**Gallus gallus CLTB Clathrin light chain**

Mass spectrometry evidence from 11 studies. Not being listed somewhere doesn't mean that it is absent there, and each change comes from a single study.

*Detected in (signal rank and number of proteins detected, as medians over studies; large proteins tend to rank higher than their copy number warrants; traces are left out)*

* brain	rank 280 of 6300 (1 study)
* liver	rank 740 of 5300 (1 study)
* skeletal muscle	rank 370 of 1000 (1 study)
* bursa of Fabricius (Gallus gallus with Reticuloendotheliosis virus)	rank 1100 of 5600 (1 study)
* midbrain	rank 1200 of 5800 (1 study)
* chondrogenic micromass culture	rank 1400 of 5900 (1 study)
* DT40 cells	rank 1400 of 5100 (2 studies, 670 to 2200)

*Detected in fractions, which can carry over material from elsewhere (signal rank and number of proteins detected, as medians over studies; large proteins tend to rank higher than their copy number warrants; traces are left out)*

* egg yolk, extracellular vesicles	rank 120 of 490 (1 study)

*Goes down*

* day 6 vs day 1 of chondrogenic culture, in chondrogenic micromass cultures from chicken embryonic limb bud chondroprogenitor cells: 3.3-fold (n=3)

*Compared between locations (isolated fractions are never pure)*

* migrasomes (trypsin) vs cell body, in Gallus gallus embryo cells: 1.6-fold lower (n=2)

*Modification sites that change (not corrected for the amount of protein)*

* S156 phosphorylation (A0A1D5PJ40): 4 h incubation at 37.8 °C vs diapause, in chicken embryos (blastoderm): 1.8-fold lower (n=3)